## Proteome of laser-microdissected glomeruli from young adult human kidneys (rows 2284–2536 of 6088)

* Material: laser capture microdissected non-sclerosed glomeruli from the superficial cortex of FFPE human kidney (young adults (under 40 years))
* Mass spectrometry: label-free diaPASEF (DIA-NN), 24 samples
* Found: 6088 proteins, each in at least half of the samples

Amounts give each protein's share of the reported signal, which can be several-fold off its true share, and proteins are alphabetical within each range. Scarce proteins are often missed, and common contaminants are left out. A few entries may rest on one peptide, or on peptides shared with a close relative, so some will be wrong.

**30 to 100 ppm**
* ABI3 – ABI gene family member 3 [Q9P2A4]
* ACSM3 – Acyl-coenzyme A synthetase ACSM3, mitochondrial [Q53FZ2]
* ACTG1 – Actin, cytoplasmic 2 [P63261]
* ADRM1 – Proteasomal ubiquitin receptor ADRM1 [Q16186]
* AGO1 – Protein argonaute-1 [Q9UL18]
* ANK3 – Ankyrin-3 [Q12955]
* ANKS1A – Ankyrin repeat and SAM domain-containing protein 1A [Q92625]
* ANP32E – Acidic leucine-rich nuclear phosphoprotein 32 family member E [Q9BTT0]
* AP3M1 – AP-3 complex subunit mu-1 [Q9Y2T2]
* ARFGAP2 – ADP-ribosylation factor GTPase-activating protein 2 [Q8N6H7]
* ARHGAP24 – Rho GTPase-activating protein 24 [Q8N264]
* ARHGEF16 – Rho guanine nucleotide exchange factor 16 [Q5VV41]
* ARHGEF2 – Rho guanine nucleotide exchange factor 2 [Q92974]
* ARHGEF6 – Rho guanine nucleotide exchange factor 6 [Q15052]
* ARL1 – ADP-ribosylation factor-like protein 1 [P40616]
* ARMC1 – Armadillo repeat-containing protein 1 [Q9NVT9]
* ARMC10 – Armadillo repeat-containing protein 10 [Q8N2F6]
* ARMCX1 – Armadillo repeat-containing X-linked protein 1 [Q9P291]
* ATL3 – Atlastin-3 [Q6DD88]
* ATP2A3 – Sarcoplasmic/endoplasmic reticulum calcium ATPase 3 [Q93084]
* BAX – Apoptosis regulator BAX [Q07812]
* BCLAF1 – Bcl-2-associated transcription factor 1 [Q9NYF8]
* BIN1 – Myc box-dependent-interacting protein 1 [O00499]
* BORCS5 – BLOC-1-related complex subunit 5 [Q969J3]
* BORCS7 – BLOC-1-related complex subunit 7 [Q96B45]
* BZW1 – eIF5-mimic protein 2 [Q7L1Q6]
* C2 – Complement C2 [P06681]
* CAND2 – Cullin-associated NEDD8-dissociated protein 2 [O75155]
* CAPRIN1 – Caprin-1 [Q14444]
* CAV1 – Caveolin-1 [Q03135]
* CCDC9 – Coiled-coil domain-containing protein 9 [Q9Y3X0]
* CD248 – Endosialin [Q9HCU0]
* CD46 – Membrane cofactor protein [P15529]
* CDH16 – Cadherin-16 [O75309]
* CFHR4 – Complement factor H-related protein 4 [Q92496]
* CHMP2B – Charged multivesicular body protein 2b [Q9UQN3]
* CHST13 – Carbohydrate sulfotransferase 13 [Q8NET6]
* CLASP2 – CLIP-associating protein 2 [O75122]
* CLCC1 – Chloride channel CLIC-like protein 1 [Q96S66]
* CLDN5 – Claudin-5 [O00501]
* COMMD10 – COMM domain-containing protein 10 [Q9Y6G5]
* COMMD4 – COMM domain-containing protein 4 [Q9H0A8]
* COMMD5 – COMM domain-containing protein 5 [Q9GZQ3]
* COPZ1 – Coatomer subunit zeta-1 [P61923]
* COX6A1 – Cytochrome c oxidase subunit 6A1, mitochondrial [P12074]
* CPN2 – Carboxypeptidase N subunit 2 [P22792]
* CPVL – Probable serine carboxypeptidase CPVL [Q9H3G5]
* CSNK2A2 – Casein kinase II subunit alpha' [P19784]
* CTSA – Lysosomal protective protein [P10619]
* CUL3 – Cullin-3 [Q13618]
* CYP27A1 – Sterol 26-hydroxylase, mitochondrial [Q02318]
* DBR1 – Lariat debranching enzyme [Q9UK59]
* DCPS – m7GpppX diphosphatase [Q96C86]
* DDI2 – Protein DDI1 homolog 2 [Q5TDH0]
* DDX23 – Probable ATP-dependent RNA helicase DDX23 [Q9BUQ8]
* DDX42 – ATP-dependent RNA helicase DDX42 [Q86XP3]
* DNAJB2 – DnaJ homolog subfamily B member 2 [P25686]
* DNAJC13 – DnaJ homolog subfamily C member 13 [O75165]
* DPM1 – Dolichol-phosphate mannosyltransferase subunit 1 [O60762]
* DST – Dystonin [Q03001]
* DUT – Deoxyuridine 5'-triphosphate nucleotidohydrolase, mitochondrial [P33316]
* ECI2 – Enoyl-CoA delta isomerase 2 [O75521]
* EEF1E1 – Eukaryotic translation elongation factor 1 epsilon-1 [O43324]
* EIF4E – Eukaryotic translation initiation factor 4E [P06730]
* EIF6 – Eukaryotic translation initiation factor 6 [P56537]
* EMC1 – ER membrane protein complex subunit 1 [Q8N766]
* EML3 – Echinoderm microtubule-associated protein-like 3 [Q32P44]
* EPDR1 – Mammalian ependymin-related protein 1 [Q9UM22]
* EPN1 – Epsin-1 [Q9Y6I3]
* ERAP1 – Endoplasmic reticulum aminopeptidase 1 [Q9NZ08]
* EXOC6B – Exocyst complex component 6B [Q9Y2D4]
* EXOC8 – Exocyst complex component 8 [Q8IYI6]
* FAHD1 – Oxaloacetate tautomerase FAHD1, mitochondrial [Q6P587]
* FBXO2 – F-box only protein 2 [Q9UK22]
* FIS1 – Mitochondrial fission 1 protein [Q9Y3D6]
* FKBP5 – Peptidyl-prolyl cis-trans isomerase FKBP5 [Q13451]
* FMNL2 – Formin-like protein 2 [Q96PY5]
* FMR1 – Fragile X messenger ribonucleoprotein 1 [Q06787]
* FN3K – Fructosamine-3-kinase [Q9H479]
* FNBP1L – Formin-binding protein 1-like [Q5T0N5]
* FREM2 – FRAS1-related extracellular matrix protein 2 [Q5SZK8]
* FXR1 – RNA-binding protein FXR1 [P51114]
* GAK – Cyclin-G-associated kinase [O14976]
* GALK2 – N-acetylgalactosamine kinase [Q01415]
* GAPVD1 – GTPase-activating protein and VPS9 domain-containing protein 1 [Q14C86]
* GNG10 – Guanine nucleotide-binding protein G(I)/G(S)/G(O) subunit gamma-10 [P50151]
* GSK3B – Glycogen synthase kinase-3 beta [P49841]
* HDGFL2 – Hepatoma-derived growth factor-related protein 2 [Q7Z4V5]
* HERC4 – Probable E3 ubiquitin-protein ligase HERC4 [Q5GLZ8]
* HGD – Homogentisate 1,2-dioxygenase [Q93099]
* HMGA1 – High mobility group protein HMG-I/HMG-Y [P17096]
* HOOK3 – Protein Hook homolog 3 [Q86VS8]
* IDE – Insulin-degrading enzyme [P14735]
* IFIT2 – Interferon-induced protein with tetratricopeptide repeats 2 [P09913]
* IFIT3 – Interferon-induced protein with tetratricopeptide repeats 3 [O14879]
* IGBP1 – Immunoglobulin-binding protein 1 [P78318]
* IGF2BP2 – Insulin-like growth factor 2 mRNA-binding protein 2 [Q9Y6M1]
* IGF2R – Cation-independent mannose-6-phosphate receptor [P11717]
* IGFBP5 – Insulin-like growth factor-binding protein 5 [P24593]
* IGKV2D-24 – Probable non-functional immunoglobulin kappa variable 2D-24 [A0A075B6R9]
* IPO5 – Importin-5 [O00410]
* IPO9 – Importin-9 [Q96P70]
* IQSEC1 – IQ motif and SEC7 domain-containing protein 1 [Q6DN90]
* IRF9 – Interferon regulatory factor 9 [Q00978]
* IRGQ – Immunity-related GTPase family Q protein [Q8WZA9]
* ITGB2 – Integrin beta-2 [P05107]
* JAK1 – Tyrosine-protein kinase JAK1 [P23458]
* KLC4 – Kinesin light chain 4 [Q9NSK0]
* KPNA4 – Importin subunit alpha-3 [O00629]
* KPNA6 – Importin subunit alpha-7 [O60684]
* KRT7 – Keratin, type II cytoskeletal 7 [P08729]
* KYAT1 – Kynurenine--oxoglutarate transaminase 1 [Q16773]
* LAD1 – Ladinin-1 [O00515]
* LARP1 – La-related protein 1 [Q6PKG0]
* LMCD1 – LIM and cysteine-rich domains protein 1 [Q9NZU5]
* LMF2 – Lipase maturation factor 2 [Q9BU23]
* LNPK – Endoplasmic reticulum junction formation protein lunapark [Q9C0E8]
* LSM14A – Protein LSM14 homolog A [Q8ND56]
* LTC4S – Leukotriene C4 synthase [Q16873]
* LUZP1 – Leucine zipper protein 1 [Q86V48]
* LZTFL1 – Leucine zipper transcription factor-like protein 1 [Q9NQ48]
* MAPK9 – Mitogen-activated protein kinase 9 [P45984]
* MCCC1 – Methylcrotonoyl-CoA carboxylase subunit alpha, mitochondrial [Q96RQ3]
* MCU – Calcium uniporter protein, mitochondrial [Q8NE86]
* ME1 – NADP-dependent malic enzyme [P48163]
* MFAP5 – Microfibrillar-associated protein 5 [Q13361]
* MIEN1 – Migration and invasion enhancer 1 [Q9BRT3]
* MINK1 – Misshapen-like kinase 1 [Q8N4C8]
* MMAB – Corrinoid adenosyltransferase MMAB [Q96EY8]
* MOCS2 – Molybdopterin synthase sulfur carrier subunit [O96033]
* MPDU1 – Mannose-P-dolichol utilization defect 1 protein [O75352]
* MROH1 – Maestro heat-like repeat-containing protein family member 1 [Q8NDA8]
* MTA2 – Metastasis-associated protein MTA2 [O94776]
* MTAP – S-methyl-5'-thioadenosine phosphorylase [Q13126]
* MTX1 – Metaxin-1 [Q13505]
* MXRA8 – Matrix remodeling-associated protein 8 [Q9BRK3]
* MYH14 – Myosin-14 [Q7Z406]
* MYL6B – Myosin light chain 6B [P14649]
* NAGA – Alpha-N-acetylgalactosaminidase [P17050]
* NAPSA – Napsin-A [O96009]
* NCK1 – SH2/SH3 adapter protein NCK1 [P16333]
* NDUFS6 – NADH dehydrogenase [ubiquinone] iron-sulfur protein 6, mitochondrial [O75380]
* NFYC – Nuclear transcription factor Y subunit gamma [Q13952]
* NPLOC4 – Nuclear protein localization protein 4 homolog [Q8TAT6]
* NTPCR – Cancer-related nucleoside-triphosphatase [Q9BSD7]
* NUDCD1 – NudC domain-containing protein 1 [Q96RS6]
* NUDT16 – U8 snoRNA-decapping enzyme [Q96DE0]
* OPA3 – Optic atrophy 3 protein [Q9H6K4]
* OPLAH – 5-oxoprolinase [O14841]
* OSBP – Oxysterol-binding protein 1 [P22059]
* PCBD2 – Pterin-4-alpha-carbinolamine dehydratase 2 [Q9H0N5]
* PCDH1 – Protocadherin-1 [Q08174]
* PCYT1A – Choline-phosphate cytidylyltransferase A [P49585]
* PDHX – Pyruvate dehydrogenase protein X component, mitochondrial [O00330]
* PDXDC1 – Pyridoxal-dependent decarboxylase domain-containing protein 1 [Q6P996]
* PGAM5 – Serine/threonine-protein phosphatase PGAM5, mitochondrial [Q96HS1]
* PGM5 – Phosphoglucomutase-like protein 5 [Q15124]
* PGP – Glycerol-3-phosphate phosphatase [A6NDG6]
* PIGR – Polymeric immunoglobulin receptor [P01833]
* PLCB3 – 1-phosphatidylinositol 4,5-bisphosphate phosphodiesterase beta-3 [Q01970]
* PLEKHA5 – Pleckstrin homology domain-containing family A member 5 [Q9HAU0]
* PMM2 – Phosphomannomutase 2 [O15305]
* POLR2B – DNA-directed RNA polymerase II subunit RPB2 [P30876]
* PPCS – Phosphopantothenate--cysteine ligase [Q9HAB8]
* PPM1A – Protein phosphatase 1A [P35813]
* PPP6R3 – Serine/threonine-protein phosphatase 6 regulatory subunit 3 [Q5H9R7]
* PRKAG1 – 5'-AMP-activated protein kinase subunit gamma-1 [P54619]
* PRPF6 – Pre-mRNA-processing factor 6 [O94906]
* PSMD4 – 26S proteasome non-ATPase regulatory subunit 4 [P55036]
* PUDP – Pseudouridine-5'-phosphatase [Q08623]
* PUF60 – Poly(U)-binding-splicing factor PUF60 [Q9UHX1]
* PYCARD – Apoptosis-associated speck-like protein containing a CARD [Q9ULZ3]
* PYM1 – Partner of Y14 and mago [Q9BRP8]
* RAB22A – Ras-related protein Rab-22A [Q9UL26]
* RALGAPA2 – Ral GTPase-activating protein subunit alpha-2 [Q2PPJ7]
* RBKS – Ribokinase [Q9H477]
* RCSD1 – CapZ-interacting protein [Q6JBY9]
* RELA – Transcription factor p65 [Q04206]
* RHOB – Rho-related GTP-binding protein RhoB [P62745]
* RILPL1 – RILP-like protein 1 [Q5EBL4]
* RPA1 – Replication protein A 70 kDa DNA-binding subunit [P27694]
* RPL39 – Large ribosomal subunit protein eL39 [P62891]
* RPS27L – Ribosomal protein eS27-like [Q71UM5]
* RPS29 – Small ribosomal subunit protein uS14 [P62273]
* RPS6KA1 – Ribosomal protein S6 kinase alpha-1 [Q15418]
* RRAS2 – Ras-related protein R-Ras2 [P62070]
* RTCA – RNA 3'-terminal phosphate cyclase [O00442]
* S100A2 – Protein S100-A2 [P29034]
* S100P – Protein S100-P [P25815]
* SCRIB – Protein scribble homolog [Q14160]
* SDC1 – Syndecan-1 [P18827]
* SEC16A – Protein transport protein Sec16A [O15027]
* SHFL – Shiftless antiviral inhibitor of ribosomal frameshifting protein [Q9NUL5]
* SLAIN2 – SLAIN motif-containing protein 2 [Q9P270]
* SLC22A2 – Solute carrier family 22 member 2 [O15244]
* SLC22A8 – Organic anion transporter 3 [Q8TCC7]
* SLC25A22 – Mitochondrial glutamate carrier 1 [Q9H936]
* SLC27A2 – Long-chain fatty acid transport protein 2 [O14975]
* SMAD3 – Mothers against decapentaplegic homolog 3 [P84022]
* SMAP1 – Stromal membrane-associated protein 1 [Q8IYB5]
* SMARCA2 – SWI/SNF-related matrix-associated actin-dependent regulator of chromatin subfamily A member 2 [P51531]
* SMC3 – Structural maintenance of chromosomes protein 3 [Q9UQE7]
* SMU1 – WD40 repeat-containing protein SMU1 [Q2TAY7]
* SNAPIN – SNARE-associated protein Snapin [O95295]
* SNRPB2 – U2 small nuclear ribonucleoprotein B'' [P08579]
* SNX15 – Sorting nexin-15 [Q9NRS6]
* SORT1 – Sortilin [Q99523]
* SP100 – Nuclear autoantigen Sp-100 [P23497]
* SPART – Spartin [Q8N0X7]
* SRM – Spermidine synthase [P19623]
* SRP14 – Signal recognition particle 14 kDa protein [P37108]
* SSH3 – Protein phosphatase Slingshot homolog 3 [Q8TE77]
* STAU1 – Double-stranded RNA-binding protein Staufen homolog 1 [O95793]
* STRN – Striatin [O43815]
* SUPT16H – FACT complex subunit SPT16 [Q9Y5B9]
* TARDBP – TAR DNA-binding protein 43 [Q13148]
* TBC1D17 – TBC1 domain family member 17 [Q9HA65]
* TBXA2R – Thromboxane A2 receptor [P21731]
* TCEA1 – Transcription elongation factor A protein 1 [P23193]
* TES – Testin [Q9UGI8]
* THSD4 – Thrombospondin type-1 domain-containing protein 4 [Q6ZMP0]
* TIMM10 – Mitochondrial import inner membrane translocase subunit Tim10 [P62072]
* TIMM50 – Mitochondrial import inner membrane translocase subunit TIM50 [Q3ZCQ8]
* TIPRL – TIP41-like protein [O75663]
* TK2 – Thymidine kinase 2, mitochondrial [O00142]
* TMED7 – Transmembrane emp24 domain-containing protein 7 [Q9Y3B3]
* TMEM123 – Porimin [Q8N131]
* TMEM126A – Transmembrane protein 126A [Q9H061]
* TMEM167A – Protein kish-A [Q8TBQ9]
* TMEM256 – Transmembrane protein 256 [Q8N2U0]
* TMSB10 – Thymosin beta-10 [P63313]
* TOMM70 – Mitochondrial import receptor subunit TOM70 [O94826]
* TP53BP2 – Apoptosis-stimulating of p53 protein 2 [Q13625]
* TPP2 – Tripeptidyl-peptidase 2 [P29144]
* TRAPPC6B – Trafficking protein particle complex subunit 6B [Q86SZ2]
* TRAPPC8 – Trafficking protein particle complex subunit 8 [Q9Y2L5]
* TRAPPC9 – Trafficking protein particle complex subunit 9 [Q96Q05]
* TRIM21 – E3 ubiquitin-protein ligase TRIM21 [P19474]
* TRIQK – Triple QxxK/R motif-containing protein [Q629K1]
* TSFM – Elongation factor Ts, mitochondrial [P43897]
* TSNAX – Translin-associated protein X [Q99598]
* TTLL12 – Tubulin--tyrosine ligase-like protein 12 [Q14166]
* TUBG1 – Tubulin gamma-1 chain [P23258]
* UBE2L6 – Ubiquitin/ISG15-conjugating enzyme E2 L6 [O14933]
* UBTF – Nucleolar transcription factor 1 [P17480]
* UROD – Uroporphyrinogen decarboxylase [P06132]
* VDAC3 – Non-selective voltage-gated ion channel VDAC3 [Q9Y277]
* VWA5A – von Willebrand factor A domain-containing protein 5A [O00534]
* WASHC4 – WASH complex subunit 4 [Q2M389]
* WBP11 – WW domain-binding protein 11 [Q9Y2W2]
* XRN2 – 5'-3' exoribonuclease 2 [Q9H0D6]
* YARS1 – Tyrosine--tRNA ligase, cytoplasmic [P54577]
* YKT6 – Synaptobrevin homolog YKT6 [O15498]